U5 small nuclear ribonucleoprotein 200 kDa helicase (SNRNP200), Homo sapiens (entries 1 to 282 of 1129)

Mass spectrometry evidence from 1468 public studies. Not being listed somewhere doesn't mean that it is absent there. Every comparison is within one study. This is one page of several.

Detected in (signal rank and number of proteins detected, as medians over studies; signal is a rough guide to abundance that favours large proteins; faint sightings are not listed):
  fibroblasts (Homo sapiens with Human betaherpesvirus 5); #14 of 6900 (1 study)
  iPSC-derived neuronal cells; #21 of 7600 (1 study)
  SNU-C5 cells (Homo sapiens with Escherichia coli); #23 of 9100 (1 study)
  cervical squamous cell carcinoma cells; #20 of 6300 (1 study)
  1BR3-hTERT cells; #23 of 7400 (1 study)
  SNU-C5 cells; #24 of 8000 (1 study)
  urothelial tumoroids; #17 of 3800 (1 study)
  K029A cells; #25 of 6600 (1 study)
  embryoid bodies; #27 of 7200 (1 study)
  D283 Med cells; #34 of 9600 (1 study)
  cultured breast cell line; #35 of 6900 (1 study)
  OCI-Ly1 cells; #39 of 7900 (1 study)
  MEL202 R625G-DEG cells; #39 of 7900 (1 study)
  acute myeloid leukemia cells; #29 of 4300 (1 study)
  NALM-6 cells; #40 of 8100 (1 study)
  iPS cells; #26 of 3400 (5 studies, 25 to 970)
  urothelial tumor cells; #28 of 3700 (1 study)
  MDA-MB-231-LM2 cells; #36 of 5600 (1 study)
  iPSC-derived neural cells; #47 of 8300 (1 study)
  osteosarcoma cells; #44 of 7100 (1 study)
  T2 cells; #37 of 4700 (1 study)
  Hep3B2.1-7 cells; #44 of 6600 (1 study)
  VM-Cub-1 cells; #27 of 2400 (1 study)
  ovarian clear cell carcinoma cells; #45 of 6100 (1 study)
  stem cell-derived cerebral organoids; #43 of 5600 (1 study)
  MCF7 and T47D cells; #50 of 7400 (1 study)
  TEX cells; #48 of 6800 (1 study)
  giant cell tumor of bone cells; #50 of 7000 (1 study)
  LM2 cells; #52 of 7400 (1 study)
  RC-K8 cells; #54 of 7800 (1 study)
  C-28/I2 cells; #38 of 3800 (1 study)
  NCI-H1568 cells; #53 of 7200 (1 study)
  lymphoblastoid cells; #38 of 3600 (2 studies, 32 to 45)
  THP-1 macrophages (Homo sapiens with Vaccinia virus); #55 of 7200 (1 study)
  HBLAK cells; #32 of 2400 (1 study)
  A549 cells (Homo sapiens with Human adenovirus C serotype 5); #51 of 5600 (1 study)
  KYSE-270 cells; #64 of 8300 (1 study)
  A549 cells (Homo sapiens with Simian adenovirus Y25 with Severe acute respiratory syndrome coronavirus 2); #60 of 6400 (1 study)
  KBM-7 cells; #68 of 7500 (1 study)
  MCF7-TR cells; #44 of 3100 (1 study)
  N/TERT-1 keratinocytes; #71 of 6900 (1 study)
  naive pluripotent stem cells; #59 of 4300 (1 study)
  JJN-3 cells; #86 of 8400 (1 study)
  GP2d cells; #74 of 6200 (1 study)
  TIG-3 cells; #77 of 6700 (1 study)
  Ewing sarcoma xenograft tumors (Homo sapiens with Mus musculus); #72 of 5600 (1 study)
  fibroblasts (Homo sapiens with Murine respirovirus); #84 of 7300 (1 study)
  293T cells (Homo sapiens with Severe acute respiratory syndrome coronavirus 2); #86 of 7600 (1 study)
  proximal tubular epithelial cells; #80 of 6400 (1 study)
  SF188 cells; #53 of 2800 (1 study)
  internal thoracic artery endothelial cells; #56 of 3000 (1 study)
  SW1710 cells; #53 of 2500 (1 study)
  SNU-423 cells; #86 of 6600 (1 study)
  HFFF2 cells (Homo sapiens with Human betaherpesvirus 5); #90 of 6800 (1 study)
  KM12L4a cells; #82 of 5600 (1 study)
  NCI-H929 cells; #100 of 8500 (1 study)
  COR-L24 cells; #100 of 8500 (1 study)
  HFFF-TERT fibroblasts (Homo sapiens with Human betaherpesvirus 5); #98 of 7000 (2 studies, 71 to 120)
  SU.86.86 cells; #110 of 7900 (1 study)
  Huh7 cells (Homo sapiens with SARS coronavirus); #97 of 6500 (1 study)
  A549-hACE2 cells (Homo sapiens with Severe acute respiratory syndrome coronavirus 2); #99 of 6700 (1 study)
  GSC456 glioblastoma stem cells; #100 of 7000 (1 study)
  A549-hACE2 cells; #100 of 6700 (1 study)
  HaCaT cells (Homo sapiens with Human alphaherpesvirus 1); #97 of 5800 (1 study)
  1321N1 cells; #130 of 11000 (1 study)
  HFFF-TERT fibroblasts; #110 of 6900 (2 studies, 100 to 110)
  GAMG cells; #110 of 7000 (2 studies, 100 to 120)
  JeKo-1 cells; #100 of 5500 (1 study)
  HFFF-TERT fibroblasts (Homo sapiens with Vaccinia virus); #110 of 6900 (2 studies, 110 to 120)
  cultured cancer cells; #120 of 8300 (1 study)
  MDA-MB-468 cells; #110 of 5600 (5 studies, 20 to 380)
  A673 cells; #110 of 5900 (2 studies, 49 to 170)
  RD cells (Homo sapiens with Enterovirus A71); #73 of 2600 (1 study)
  1411H cells; #66 of 2100 (1 study)
  293T cells; #110 of 5400 (2 studies, 83 to 130)
  HFFF-TERT fibroblasts (Homo sapiens with human cytomegalovirus); #110 of 5800 (1 study)
  fibroblasts (Homo sapiens with human cytomegalovirus); #120 of 6600 (1 study)
  MOLT-4 cells; #110 of 5600 (2 studies, 89 to 130)
  LS180 cells; #160 of 11000 (1 study)
  UM-UC-3 cells; #96 of 4100 (2 studies, 37 to 160)
  RH36 cells; #98 of 4300 (1 study)
  U1 cells (Homo sapiens with Human immunodeficiency virus 1); #120 of 6400 (1 study)
  Huh7 cells (Homo sapiens with MERS coronavirus); #120 of 6900 (1 study)
  OMM2.3 cells; #87 of 3300 (1 study)
  WaGa cells (Homo sapiens with Merkel cell polyomavirus); #99 of 4200 (1 study)
  MKL-1 cells (Homo sapiens with Merkel cell polyomavirus); #96 of 3900 (1 study)
  bladder cancer cell lines; #110 of 4900 (1 study)
  CHME3 cells; #97 of 3800 (1 study)
  ML-2 cells; #120 of 5800 (1 study)
  SUIT-2.028 cells; #67 of 1700 (1 study)
  SCaBER cells; #120 of 5400 (1 study)
  Caco-2 cells (Homo sapiens with Severe acute respiratory syndrome coronavirus 2); #120 of 5100 (4 studies, 81 to 120)
  iPSC-derived retinal pigment epithelium; #140 of 7600 (1 study)
  testis; #100 of 3900 (2 studies, 56 to 150)
  RCC4 cells; #130 of 6300 (1 study)
  SK-MEL-28 cells; #140 of 7000 (2 studies, 120 to 170)
  iPSC-derived cardiac cells; #140 of 6800 (1 study)
  PeTa cells; #100 of 3700 (1 study)
  peripheral blood AML blasts; #130 of 5500 (1 study)
  Patu-T cells; #91 of 2800 (1 study)
  B-ALL cells; #75 of 1800 (1 study)
  TT cells; #160 of 8100 (1 study)
  embryonic stem cells; #150 of 7100 (6 studies, 48 to 2800)
  CD4+CCR6+ T cells; #130 of 5000 (1 study)
  peripheral blood leukemia cells; #140 of 5600 (3 studies, 130 to 180)
  U937 cells; #140 of 5400 (6 studies, 48 to 250)
  peripheral blood mononuclear cells; #140 of 5900 (5 studies, 78 to 1700)
  low-grade serous ovarian cancer cells; #110 of 3400 (1 study)
  EOL-1 cells; #150 of 5900 (1 study)
  HCCLM3 cells; #150 of 5800 (1 study)
  mesangial cells; #160 of 6800 (1 study)
  HSMM-C3 cells; #130 of 4100 (1 study)
  A549-ACE2 cells; #150 of 5700 (3 studies, 35 to 870)
  RS4;11 cells; #160 of 5800 (1 study)
  SW1990 cells; #170 of 7000 (1 study)
  A549 cells (Homo sapiens with Influenza B virus); #150 of 5300 (1 study)
  iPSC-derived astrocytes (Homo sapiens with JC polyomavirus); #190 of 7600 (1 study)
  MM6 cells; #170 of 5900 (1 study)
  myospheres; #110 of 2500 (1 study)
  SIG-M5 cells; #170 of 5800 (1 study)
  Burkitt lymphoma tumor; #150 of 4900 (1 study)
  kidney tubular epithelial cells; #210 of 9200 (1 study)
  A549-ACE2 cells (Homo sapiens with Severe acute respiratory syndrome coronavirus 2); #170 of 5700 (3 studies, 52 to 920)
  breast cell lines; #110 of 2300 (1 study)
  craniopharyngioma; #130 of 3600 (1 study)
  endothelial cells; #110 of 2700 (2 studies, 43 to 190)
  UT-7 cells; #170 of 5900 (1 study)
  451Lu cells; #140 of 4000 (1 study)
  ABC-1 cells; #130 of 3300 (1 study)
  T-ALL cells; #160 of 4800 (2 studies, 130 to 190)
  retinal pigment epithelium; #190 of 7100 (1 study)
  gastric cancer cell lines; #200 of 7500 (1 study)
  CD34+ bone marrow cells; #150 of 4100 (1 study)
  Expi293F cells; #140 of 3400 (1 study)
  HLE-B3 cells; #160 of 4600 (1 study)
  PLB-985 cells; #180 of 5900 (1 study)
  cancer cell lines; #190 of 6900 (2 studies, 23 to 360)
  SW480 and SW620 cells; #140 of 3700 (1 study)
  LS1034 cells; #210 of 7900 (1 study)
  SK-N-BE(2) cells (Homo sapiens with Human alphaherpesvirus 3); #180 of 5600 (1 study)
  Mono-Mac-6 cells; #180 of 6000 (1 study)
  Flp-In T-REx 293 cells; #220 of 8300 (1 study)
  naive T cells; #180 of 5400 (1 study)
  LNCaP-abl cells; #100 of 1900 (1 study)
  A549 cells (Homo sapiens with Influenza A virus); #200 of 7100 (4 studies, 140 to 1200)
  SD-1 cells; #180 of 5700 (1 study)
  PNT1A cells; #180 of 5300 (1 study)
  KG-1a cells; #190 of 6000 (1 study)
  Panc 10.05 cells; #180 of 5500 (1 study)
  ME-1 cells; #190 of 5800 (1 study)
  OCI-AML5 cells; #190 of 5900 (1 study)
  SET-2 cells; #190 of 5900 (1 study)
  lentoid bodies; #230 of 8700 (1 study)
  urothelial cells; #220 of 7500 (1 study)
  renal proximal tubular epithelial cells (Homo sapiens with BK polyomavirus); #220 of 7500 (1 study)
  urothelial cells (Homo sapiens with BK polyomavirus); #220 of 7500 (1 study)
  SCC13 cells; #170 of 4400 (1 study)
  renal proximal tubular epithelial cells; #220 of 7500 (1 study)
  HFFF2 cells; #210 of 6700 (1 study)
  osteoblasts; #220 of 7100 (1 study)
  LM3 cells; #190 of 5300 (1 study)
  Huh7 cells (Homo sapiens with Severe acute respiratory syndrome coronavirus 2); #200 of 5900 (2 studies, 110 to 290)
  KG-1 cells; #200 of 6000 (1 study)
  PL-21 cells; #200 of 5700 (1 study)
  NB4 cells; #180 of 4900 (2 studies, 180 to 190)
  U2OS cells; #180 of 4800 (20 studies, middle half 47 to 620)
  HEL92.1.7 cells; #200 of 5800 (1 study)
  H4 cells; #190 of 5100 (1 study)
  Hs 578T cells; #200 of 5600 (2 studies, 160 to 240)
  HepAD38 cells; #180 of 4400 (1 study)
  pleura; #200 of 5500 (1 study)
  memory T cells; #200 of 5500 (1 study)
  BxPC-3 cells; #160 of 3300 (3 studies, 160 to 530)
  HCT116 cells; #190 of 5100 (34 studies, middle half 150 to 440)
  thymus; #150 of 3100 (1 study)
  RKO cells; #200 of 5200 (9 studies, middle half 100 to 240)
  Kasumi-1 cells; #190 of 4500 (3 studies, 180 to 230)
  HL-60 cells; #190 of 4600 (6 studies, 33 to 790)
  SaOS-2 cells; #200 of 5400 (2 studies, 180 to 230)
  UPMD2 cells; #160 of 3200 (1 study)
  SK-N-SH cells (Homo sapiens with Severe acute respiratory syndrome coronavirus 2); #190 of 4600 (1 study)
  OKF6/TERT1 cells; #180 of 4100 (1 study)
  MAST109 cells; #270 of 8700 (1 study)
  iPSC-derived podocytes; #170 of 3400 (1 study)
  KM12 cells; #220 of 5500 (2 studies, 180 to 250)
  Ewing sarcoma cells; #250 of 7300 (1 study)
  cortical organoids; #210 of 4800 (5 studies, 55 to 520)
  MDA-MB-435 cells; #140 of 2000 (1 study)
  BT-549 cells; #230 of 5900 (4 studies, 88 to 1000)
  SKM-1 cells; #230 of 6000 (1 study)
  CD34+ hematopoietic stem/progenitor cells; #250 of 7000 (1 study)
  tumor pericytes; #230 of 5600 (1 study)
  MRC-5 cells (Homo sapiens with Simian adenovirus Y25 with Severe acute respiratory syndrome coronavirus 2); #240 of 5900 (1 study)
  astrocytes (Homo sapiens with Human immunodeficiency virus 1 with Severe acute respiratory syndrome coronavirus 2); #230 of 5600 (1 study)
  head and neck squamous cell carcinoma tumor; #300 of 9200 (1 study)
  HPB-ALL cells; #180 of 3200 (1 study)
  CHP-212 cells; #140 of 1900 (1 study)
  OCI-AML2 cells; #230 of 5200 (2 studies, 200 to 260)
  HUVEC-CS cells; #240 of 5900 (1 study)
  iPSC-derived myoblasts; #240 of 5700 (1 study)
  A1847 cells; #210 of 4400 (1 study)
  liver sinusoidal endothelial cells; #270 of 6800 (1 study)
  ACH-3P cells; #160 of 2600 (1 study)
  H1792 cells; #180 of 2900 (1 study)
  SKOV3-IP1 cells; #260 of 6300 (1 study)
  organotypic epidermis; #270 of 6700 (1 study)
  medulloblastoma; #290 of 7700 (2 studies, 150 to 430)
  pluripotent stem cell-derived neurons; #210 of 4100 (1 study)
  pancreatic duct-like organoids; #240 of 5200 (2 studies, 240 to 250)
  Mast97 cells; #320 of 8700 (1 study)
  THP-1 cells (Homo sapiens with Semliki Forest virus); #240 of 4900 (1 study)
  92-1 cells; #190 of 2900 (1 study)
  LNCaP AI cells; #290 of 6700 (1 study)
  A-498 cells; #260 of 5300 (2 studies, 96 to 420)
  pericytes; #280 of 6500 (1 study)
  NT2-D1 cells; #250 of 4800 (1 study)
  iPSC-derived cardioids; #240 of 4600 (1 study)
  OCI-AML3 cells; #230 of 4300 (3 studies, 180 to 330)
  NCM460 cells; #130 of 1300 (1 study)
  KARPAS-45 cells; #210 of 3400 (1 study)
  DKFZ-BT40 cells; #270 of 5600 (1 study)
  OV231 cells; #310 of 7200 (1 study)
  T-REx-293 cells; #310 of 7100 (2 studies, 170 to 450)
  WM239A cells; #310 of 7200 (1 study)
  peripheral blood leukocytes; #240 of 4100 (1 study)
  synovial membrane; #310 of 7000 (1 study)
  KCNR cells; #350 of 8700 (1 study)
  CD4+ T cells; #270 of 5200 (4 studies, 190 to 700)
  SW620 cells; #260 of 5000 (6 studies, 130 to 650)
  LOUCY cells; #230 of 3600 (1 study)
  CCRF-CEM cells; #230 of 3600 (1 study)
  AC16 cells (Homo sapiens with Severe acute respiratory syndrome coronavirus 2); #250 of 4400 (1 study)
  astrocytes (Homo sapiens with Severe acute respiratory syndrome coronavirus 2); #280 of 5600 (1 study)
  P12-ICHIKAWA cells; #220 of 3300 (1 study)
  PC-3 cells; #300 of 5800 (10 studies, middle half 200 to 1100)
  hTERT RPE-1 cells; #330 of 7100 (3 studies, 80 to 1200)
  SK-N-SH cells; #230 of 3300 (1 study)
  colorectal cancer organoids; #310 of 6200 (3 studies, 32 to 980)
  perirhinal cortex; #280 of 4900 (1 study)
  PEER cells; #230 of 3400 (1 study)
  nasal mucosa; #250 of 4000 (1 study)
  pancreatic stellate cells; #260 of 4200 (1 study)
  SeAx cells; #230 of 3500 (1 study)
  DKFZ-BT66 cells; #300 of 5700 (1 study)
  UPMM3 cells; #230 of 3200 (1 study)
  RMG-1 cells; #200 of 2500 (1 study)
  neural stem cells; #370 of 8400 (2 studies, 330 to 410)
  NCI-H1650 cells; #240 of 3300 (1 study)
  dermal microvascular endothelial cells; #340 of 6700 (2 studies, 54 to 620)
  HSB-2 cells; #240 of 3300 (1 study)
  neural stem cell spheroids; #210 of 2600 (1 study)
  A549 cells (Homo sapiens with Severe acute respiratory syndrome coronavirus 2); #270 of 4100 (4 studies, 170 to 720)
  enteroids; #330 of 6300 (1 study)
  HPNE cells; #300 of 4900 (1 study)
  ALL-SIL cells; #250 of 3300 (1 study)
  glioblastoma stem cells; #230 of 2900 (2 studies, 160 to 310)
  Flp-In 293 cells; #380 of 7700 (1 study)
  tumor; #350 of 6200 (1 study)
  HFF-1 cells (Homo sapiens with Human betaherpesvirus 5); #320 of 5100 (1 study)
  placenta barrier model; #370 of 7000 (1 study)
  U251 cells; #330 of 5400 (3 studies, 160 to 640)
  HEK293T cells (Homo sapiens with Severe acute respiratory syndrome coronavirus 2); #320 of 5200 (1 study)
  MOLT-16 cells; #260 of 3400 (1 study)
  H9 embryonic stem cells; #300 of 4600 (1 study)
  bone marrow mesenchymal stem cells; #340 of 5500 (2 studies, 98 to 570)
  DLD-1 cells; #280 of 3800 (9 studies, middle half 260 to 370)
  ovarian tumor; #390 of 7300 (3 studies, 270 to 1500)
  PC-3 and PC-3M cells; #230 of 2600 (1 study)
  SH-SY5Y cells; #380 of 7100 (16 studies, middle half 110 to 500)
  HAP1 cells; #380 of 7000 (12 studies, middle half 47 to 560)
  low-density neutrophils; #260 of 3200 (1 study)
  conventional CD4+ T cells; #250 of 3000 (1 study)
  bone marrow stromal stem cells; #280 of 3700 (1 study)
  UPMM2 cells; #260 of 3000 (1 study)
  kidney tubulointerstitium; #390 of 6800 (1 study)
  pancreatic neuroendocrine neoplasm; #400 of 7000 (1 study)
  intestinal epithelial cell monolayers; #350 of 5500 (1 study)
  iPSC-derived neural stem cells (Homo sapiens with Dengue virus); #180 of 1500 (1 study)
  SK-N-SH cells (Homo sapiens with Japanese encephalitis virus); #270 of 3200 (1 study)
  induced pluripotent stem cells; #400 of 7000 (20 studies, middle half 180 to 680)
  WPMY-1 cells; #270 of 3100 (1 study)
  hESC-derived organoids; #410 of 7200 (1 study)